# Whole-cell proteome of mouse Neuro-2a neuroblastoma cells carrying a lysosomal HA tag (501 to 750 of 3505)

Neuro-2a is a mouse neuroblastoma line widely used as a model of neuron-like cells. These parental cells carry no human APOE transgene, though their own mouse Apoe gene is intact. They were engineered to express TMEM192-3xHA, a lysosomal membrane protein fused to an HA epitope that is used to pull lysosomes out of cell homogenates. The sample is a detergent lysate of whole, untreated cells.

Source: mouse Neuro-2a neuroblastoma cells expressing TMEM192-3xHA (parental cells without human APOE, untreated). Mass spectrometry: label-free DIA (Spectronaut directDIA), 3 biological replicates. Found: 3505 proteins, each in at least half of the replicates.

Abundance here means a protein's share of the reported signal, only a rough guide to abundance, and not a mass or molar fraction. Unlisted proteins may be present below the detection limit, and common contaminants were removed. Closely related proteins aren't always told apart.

gene_name	protein_id	protein_name	abundance (%)
Glud1	P26443	Glutamate dehydrogenase 1, mitochondrial	0.028
Hdlbp	Q8VDJ3	Vigilin	0.028
Cand1	Q6ZQ38	Cullin-associated NEDD8-dissociated protein 1	0.028
Sap18	O55128	Histone deacetylase complex subunit SAP18	0.028
Psmd2	Q8VDM4	26S proteasome non-ATPase regulatory subunit 2	0.028
Eif2s1	Q6ZWX6	Eukaryotic translation initiation factor 2 subunit 1	0.028
Ndufa4	Q62425	Cytochrome c oxidase subunit NDUFA4	0.028
Septin9	Q80UG5	Septin-9	0.028
Msn	P26041	Moesin	0.028
Arf3/Arf1	P61205	ADP-ribosylation factor 3	0.028
Lap3	Q9CPY7	Cytosol aminopeptidase	0.028
Atp6v1a	P50516	V-type proton ATPase catalytic subunit A	0.027
Srrt	Q99MR6	Serrate RNA effector molecule homolog	0.027
Chd4	Q6PDQ2	Chromodomain-helicase-DNA-binding protein 4	0.027
Rps15	P62843	Small ribosomal subunit protein uS19	0.027
Mtdh	Q80WJ7	Protein LYRIC	0.027
Snrpa1	P57784	U2 small nuclear ribonucleoprotein A'	0.027
Nup98	Q6PFD9	Nuclear pore complex protein Nup98-Nup96	0.026
Fkbp3	Q62446	Peptidyl-prolyl cis-trans isomerase FKBP3	0.026
Gstp1	P19157	Glutathione S-transferase P 1	0.026
Smarcc1	P97496	SWI/SNF complex subunit SMARCC1	0.026
Gaa	P70699	Lysosomal alpha-glucosidase	0.026
Acaca	Q5SWU9	Acetyl-CoA carboxylase 1	0.026
Wars1	P32921	Tryptophan--tRNA ligase, cytoplasmic	0.026
Cse1l	Q9ERK4	Exportin-2	0.026
Pc	Q05920	Pyruvate carboxylase, mitochondrial	0.026
Supt16h	Q920B9	FACT complex subunit SPT16	0.026
Cdc42	P60766	Cell division control protein 42 homolog	0.025
Pabpn1	Q8CCS6	Polyadenylate-binding protein 2	0.025
Dnajc7	Q9QYI3	DnaJ homolog subfamily C member 7	0.025
Ewsr1	Q61545	RNA-binding protein EWS	0.025
Eif2s3x	Q9Z0N1	Eukaryotic translation initiation factor 2 subunit 3, X-linked	0.025
Atp5pb	Q9CQQ7	ATP synthase peripheral stalk subunit b, mitochondrial	0.025
Nme1	P15532	Nucleoside diphosphate kinase A	0.025
Upf1	Q9EPU0	Regulator of nonsense transcripts 1	0.025
Mcm5	P49718	DNA replication licensing factor MCM5	0.025
Cpsf6	Q6NVF9	Cleavage and polyadenylation specificity factor subunit 6	0.025
Sf3a3	Q9D554	Splicing factor 3A subunit 3	0.024
Sf3b3	Q921M3	Splicing factor 3B subunit 3	0.024
Poldip3	Q8BG81	Polymerase delta-interacting protein 3	0.024
Iars1	Q8BU30	Isoleucine--tRNA ligase, cytoplasmic	0.024
Pnn	O35691	Pinin	0.024
Nat10	Q8K224	RNA cytidine acetyltransferase	0.024
Smc3	Q9CW03	Structural maintenance of chromosomes protein 3	0.024
Nsf	P46460	Vesicle-fusing ATPase	0.024
G6pdx	Q00612	Glucose-6-phosphate 1-dehydrogenase X	0.024
Sgta	Q8BJU0	Small glutamine-rich tetratricopeptide repeat-containing protein alpha	0.024
Mcm4	P49717	DNA replication licensing factor MCM4	0.024
Marcksl1	P28667	MARCKS-related protein	0.024
Psmc3	O88685	26S proteasome regulatory subunit 6A	0.024
Nfu1	Q9QZ23	NFU1 iron-sulfur cluster scaffold homolog, mitochondrial	0.024
Dstn	Q9R0P5	Destrin	0.024
Cdc5l	Q6A068	Cell division cycle 5-like protein	0.024
Ahsa1	Q8BK64	Activator of 90 kDa heat shock protein ATPase homolog 1	0.023
Ywhab	Q9CQV8	14-3-3 protein beta/alpha	0.023
Rrp12	Q6P5B0	RRP12-like protein	0.023
Timm13	P62075	Mitochondrial import inner membrane translocase subunit Tim13	0.023
Psmb1	O09061	Proteasome subunit beta type-1	0.023
Septin7	O55131	Septin-7	0.023
Eif3g	Q9Z1D1	Eukaryotic translation initiation factor 3 subunit G	0.023
Suclg2	Q9Z2I8	Succinate--CoA ligase [GDP-forming] subunit beta, mitochondrial	0.023
Rpl9	P51410	Large ribosomal subunit protein uL6	0.023
Thrap3	Q569Z6	Thyroid hormone receptor-associated protein 3	0.023
Atp5f1e	P56382	ATP synthase F(1) complex subunit epsilon, mitochondrial	0.023
Nup93	Q8BJ71	Nuclear pore complex protein Nup93	0.023
Ddost	O54734	Dolichyl-diphosphooligosaccharide--protein glycosyltransferase 48 kDa subunit	0.023
Sod2	P09671	Superoxide dismutase [Mn], mitochondrial	0.023
Sf1	Q64213	Splicing factor 1	0.023
Pdap1	Q3UHX2	28 kDa heat- and acid-stable phosphoprotein	0.022
Cyb5b	Q9CQX2	Cytochrome b5 type B	0.022
Iqgap1	Q9JKF1	Ras GTPase-activating-like protein IQGAP1	0.022
Cnpy2	Q9QXT0	Protein canopy homolog 2	0.022
Fkbp1a	P26883	Peptidyl-prolyl cis-trans isomerase FKBP1A	0.022
Tcof1	O08784	Treacle protein	0.022
Xrn2	Q9DBR1	5'-3' exoribonuclease 2	0.022
Hnrnpdl	Q9Z130	Heterogeneous nuclear ribonucleoprotein D-like	0.022
Mcm2	P97310	DNA replication licensing factor MCM2	0.022
Dek	Q7TNV0	Protein DEK	0.022
Larp1	Q6ZQ58	La-related protein 1	0.022
Psmc6	P62334	26S proteasome regulatory subunit 10B	0.022
Rbm8a	Q9CWZ3	RNA-binding protein 8A	0.022
Eif1a	Q60872	Eukaryotic translation initiation factor 1A	0.022
Caprin1	Q60865	Caprin-1	0.022
Mcm7	Q61881	DNA replication licensing factor MCM7	0.021
Tpp2	Q64514	Tripeptidyl-peptidase 2	0.021
Ccar1	Q8CH18	Cell division cycle and apoptosis regulator protein 1	0.021
Nsfl1c	Q9CZ44	NSFL1 cofactor p47	0.021
Uqcrq	Q9CQ69	Cytochrome b-c1 complex subunit 8	0.021
Smarca4	Q3TKT4	SWI/SNF-related matrix-associated actin-dependent regulator of chromatin subfamily A member 4	0.021
Timm44	O35857	Mitochondrial import inner membrane translocase subunit TIM44	0.021
Tpt1	P63028	Translationally-controlled tumor protein	0.021
Ppp2cb	P62715	Serine/threonine-protein phosphatase 2A catalytic subunit beta isoform	0.021
Lman2	Q9DBH5	Vesicular integral-membrane protein VIP36	0.021
Timm50	Q9D880	Mitochondrial import inner membrane translocase subunit TIM50	0.021
Srpra	Q9DBG7	Signal recognition particle receptor subunit alpha	0.021
Tra2b	P62996	Transformer-2 protein homolog beta	0.021
H2-D1	P01900	H-2 class I histocompatibility antigen, D-D alpha chain	0.021
U2af1	Q9D883	Splicing factor U2AF 35 kDa subunit	0.021
Hcfc1	Q61191	Host cell factor 1	0.021
Nap1l4	Q78ZA7	Nucleosome assembly protein 1-like 4	0.021
Atp6v1e1	P50518	V-type proton ATPase subunit E 1	0.021
Tnpo1	Q8BFY9	Transportin-1	0.021
Farsb	Q9WUA2	Phenylalanine--tRNA ligase beta subunit	0.021
Pmpcb	Q9CXT8	Mitochondrial-processing peptidase subunit beta	0.02
Tubb3	Q9ERD7	Tubulin beta-3 chain	0.02
Cenpv	Q9CXS4	Centromere protein V	0.02
Psmd1	Q3TXS7	26S proteasome non-ATPase regulatory subunit 1	0.02
Ube2i	P63280	SUMO-conjugating enzyme UBC9	0.02
Rad23b	P54728	UV excision repair protein RAD23 homolog B	0.02
Stom	P54116	Stomatin	0.02
Rps24	P62849	Small ribosomal subunit protein eS24	0.02
Eif3l	Q8QZY1	Eukaryotic translation initiation factor 3 subunit L	0.02
Pycr2	Q922Q4	Pyrroline-5-carboxylate reductase 2	0.02
Apex1	P28352	DNA repair nuclease/redox regulator APEX1	0.02
Lbr	Q3U9G9	Delta(14)-sterol reductase LBR	0.02
Atp5if1	O35143	ATPase inhibitor, mitochondrial	0.02
Puf60	Q3UEB3	Poly(U)-binding-splicing factor PUF60	0.02
Eif3f	Q9DCH4	Eukaryotic translation initiation factor 3 subunit F	0.02
Ubqln2	Q9QZM0	Ubiquilin-2	0.02
Elob	P62869	Elongin-B	0.02
Mrto4	Q9D0I8	mRNA turnover protein 4 homolog	0.02
Fth1	P09528	Ferritin heavy chain	0.02
Hdgf	P51859	Hepatoma-derived growth factor	0.02
Psma6	Q9QUM9	Proteasome subunit alpha type-6	0.02
Rbmxl1	Q91VM5	RNA binding motif protein, X-linked-like-1	0.02
Uhrf1	Q8VDF2	E3 ubiquitin-protein ligase UHRF1	0.02
Map4	P27546	Microtubule-associated protein 4	0.02
Ahcy	P50247	Adenosylhomocysteinase	0.02
P4ha1	Q60715	Prolyl 4-hydroxylase subunit alpha-1	0.02
Vat1l	Q80TB8	Synaptic vesicle membrane protein VAT-1 homolog-like	0.02
Psmd11	Q8BG32	26S proteasome non-ATPase regulatory subunit 11	0.02
Gsn	P13020	Gelsolin	0.02
Tln1	P26039	Talin-1	0.02
Mthfd1	Q922D8	C-1-tetrahydrofolate synthase, cytoplasmic	0.019
Fxr1	Q61584	RNA-binding protein FXR1	0.019
Pfdn2	O70591	Prefoldin subunit 2	0.019
Tcea1	P10711	Transcription elongation factor A protein 1	0.019
Ap1b1	O35643	AP-1 complex subunit beta-1	0.019
U2surp	Q6NV83	U2 snRNP-associated SURP motif-containing protein	0.019
Snrpg	P62309	Small nuclear ribonucleoprotein G	0.019
Hadh	Q61425	Hydroxyacyl-coenzyme A dehydrogenase, mitochondrial	0.019
Epb41l2	O70318	Band 4.1-like protein 2	0.019
Ndufs1	Q91VD9	NADH-ubiquinone oxidoreductase 75 kDa subunit, mitochondrial	0.019
Bcap31	Q61335	B-cell receptor-associated protein 31	0.019
Wdr1	O88342	WD repeat-containing protein 1	0.019
Rrs1	Q9CYH6	Ribosome biogenesis regulatory protein homolog	0.019
Vcl	Q64727	Vinculin	0.019
Luc7l	Q9CYI4	Putative RNA-binding protein Luc7-like 1	0.019
Ssrp1	Q08943	FACT complex subunit SSRP1	0.019
Usp5	P56399	Ubiquitin carboxyl-terminal hydrolase 5	0.019
Nomo1	Q6GQT9	BOS complex subunit NOMO1	0.019
Rps29	P62274	Small ribosomal subunit protein uS14	0.019
Got1	P05201	Aspartate aminotransferase, cytoplasmic	0.019
Eea1	Q8BL66	Early endosome antigen 1	0.019
Ptbp3	Q8BHD7	Polypyrimidine tract-binding protein 3	0.019
Pgrmc2	Q80UU9	Membrane-associated progesterone receptor component 2	0.019
Cyc1	Q9D0M3	Cytochrome c1, heme protein, mitochondrial	0.019
Gnl3	Q8CI11	Guanine nucleotide-binding protein-like 3	0.019
Sh3bgrl3	Q91VW3	SH3 domain-binding glutamic acid-rich-like protein 3	0.019
Nes	Q6P5H2	Nestin	0.019
Psma5	Q9Z2U1	Proteasome subunit alpha type-5	0.019
Pgd	Q9DCD0	6-phosphogluconate dehydrogenase, decarboxylating	0.019
Epb41l3	Q9WV92	Band 4.1-like protein 3	0.019
Irf2bp2	E9Q1P8	Interferon regulatory factor 2-binding protein 2	0.019
Mat2a	Q3THS6	S-adenosylmethionine synthase isoform type-2	0.019
Rab14	Q91V41	Ras-related protein Rab-14	0.018
Cycs	P62897	Cytochrome c, somatic	0.018
Safb2	Q80YR5	Scaffold attachment factor B2	0.018
Hspa4l	P48722	Heat shock 70 kDa protein 4L	0.018
Eif2a	Q8BJW6	Eukaryotic translation initiation factor 2A	0.018
Capza2	P47754	F-actin-capping protein subunit alpha-2	0.018
Smchd1	Q6P5D8	Structural maintenance of chromosomes flexible hinge domain-containing protein 1	0.018
Rap1b	Q99JI6	Ras-related protein Rap-1b	0.018
Dcakd	Q8BHC4	Dephospho-CoA kinase domain-containing protein	0.018
Psma2	P49722	Proteasome subunit alpha type-2	0.018
Gnb1	P62874	Guanine nucleotide-binding protein G(I)/G(S)/G(T) subunit beta-1	0.018
Eif5b	Q05D44	Eukaryotic translation initiation factor 5B	0.018
Echs1	Q8BH95	Enoyl-CoA hydratase, mitochondrial	0.018
Ubtf	P25976	Nucleolar transcription factor 1	0.018
Gatd3	Q9D172	Glutamine amidotransferase-like class 1 domain-containing protein 3, mitochondrial	0.018
Dnaja1	P63037	DnaJ homolog subfamily A member 1	0.018
Pfas	Q5SUR0	Phosphoribosylformylglycinamidine synthase	0.018
Ddx42	Q810A7	ATP-dependent RNA helicase DDX42	0.017
Impdh2	P24547	Inosine-5'-monophosphate dehydrogenase 2	0.017
Hmga1	P17095	High mobility group protein HMG-I/HMG-Y	0.017
Tomm34	Q9CYG7	Mitochondrial import receptor subunit TOM34	0.017
Ruvbl2	Q9WTM5	RuvB-like 2	0.017
Glrx3	Q9CQM9	Glutaredoxin-3	0.017
Ncoa5	Q91W39	Nuclear receptor coactivator 5	0.017
Copa	Q8CIE6	Coatomer subunit alpha	0.017
Fkbp2	P45878	Peptidyl-prolyl cis-trans isomerase FKBP2	0.017
Ruvbl1	P60122	RuvB-like 1	0.017
Atp5mg	Q9CPQ8	ATP synthase F(0) complex subunit g, mitochondrial	0.017
Abraxas2	Q3TCJ1	BRISC complex subunit Abraxas 2	0.017
Impact	O55091	Protein IMPACT	0.017
Ipo5	Q8BKC5	Importin-5	0.017
Nucb1	Q02819	Nucleobindin-1	0.017
Anp32b	Q9EST5	Acidic leucine-rich nuclear phosphoprotein 32 family member B	0.017
Eif3j1	Q3UGC7	Eukaryotic translation initiation factor 3 subunit J-A	0.017
Actr1a	P61164	Alpha-centractin	0.017
Eif3e	P60229	Eukaryotic translation initiation factor 3 subunit E	0.017
Dazap1	Q9JII5	DAZ-associated protein 1	0.017
Colgalt1	Q8K297	Procollagen galactosyltransferase 1	0.017
Crip2	Q9DCT8	Cysteine-rich protein 2	0.017
Ola1	Q9CZ30	Obg-like ATPase 1	0.017
Sqstm1	Q64337	Sequestosome-1	0.017
Gpt2	Q8BGT5	Alanine aminotransferase 2	0.017
Skp1	Q9WTX5	S-phase kinase-associated protein 1	0.017
Eif4a3	Q91VC3	Eukaryotic initiation factor 4A-III	0.017
Maff	O54791	Transcription factor MafF	0.017
Emb	P21995	Embigin	0.017
Ddx27	Q921N6	Probable ATP-dependent RNA helicase DDX27	0.016
Gart	Q64737	Trifunctional purine biosynthetic protein adenosine-3	0.016
Psmb6	Q60692	Proteasome subunit beta type-6	0.016
Son	Q9QX47	Protein SON	0.016
Napg	Q9CWZ7	Gamma-soluble NSF attachment protein	0.016
Atxn2l	Q7TQH0	Ataxin-2-like protein	0.016
Mapk1	P63085	Mitogen-activated protein kinase 1	0.016
Cbx5	Q61686	Chromobox protein homolog 5	0.016
Cox6b1	P56391	Cytochrome c oxidase subunit 6B1	0.016
Eif4e	P63073	Eukaryotic translation initiation factor 4E	0.016
Sec63	Q8VHE0	Translocation protein SEC63 homolog	0.016
Rnps1	Q99M28	RNA-binding protein with serine-rich domain 1	0.016
Bdh1	Q80XN0	D-beta-hydroxybutyrate dehydrogenase, mitochondrial	0.016
Snw1	Q9CSN1	SNW domain-containing protein 1	0.016
Nipsnap1	O55125	Protein NipSnap homolog 1	0.016
Banf1	O54962	Barrier-to-autointegration factor	0.016
Clta	O08585	Clathrin light chain A	0.016
Csde1	Q91W50	Cold shock domain-containing protein E1	0.016
Ero1a	Q8R180	ERO1-like protein alpha	0.016
Gcn1	E9PVA8	Stalled ribosome sensor GCN1	0.016
Rbbp7	Q60973	Histone-binding protein RBBP7	0.016
Kif2a	P28740	Kinesin-like protein KIF2A	0.016
Gar1	Q9CY66	H/ACA ribonucleoprotein complex subunit 1	0.016
Sec61b	Q9CQS8	Protein transport protein Sec61 subunit beta	0.016
Snx3	O70492	Sorting nexin-3	0.016
Uso1	Q9Z1Z0	General vesicular transport factor p115	0.016
Ccdc47	Q9D024	PAT complex subunit CCDC47	0.016
Abce1	P61222	ATP-binding cassette sub-family E member 1	0.016
Pes1	Q9EQ61	Pescadillo homolog	0.016
Kif5b	Q61768	Kinesin-1 heavy chain	0.016
Manf	Q9CXI5	Mesencephalic astrocyte-derived neurotrophic factor	0.015
Slc25a12	Q8BH59	Electrogenic aspartate/glutamate antiporter SLC25A12, mitochondrial	0.015
Gspt1	Q8R050	Eukaryotic peptide chain release factor GTP-binding subunit ERF3A	0.015
Dynll1	P63168	Dynein light chain 1, cytoplasmic	0.015
Nifk	Q91VE6	MKI67 FHA domain-interacting nucleolar phosphoprotein	0.015
Oat	P29758	Ornithine aminotransferase, mitochondrial	0.015
Nudt21	Q9CQF3	Cleavage and polyadenylation specificity factor subunit 5	0.015
Sccpdh	Q8R127	Saccharopine dehydrogenase-like oxidoreductase	0.015
Abhd16a	Q9Z1Q2	Phosphatidylserine lipase ABHD16A	0.015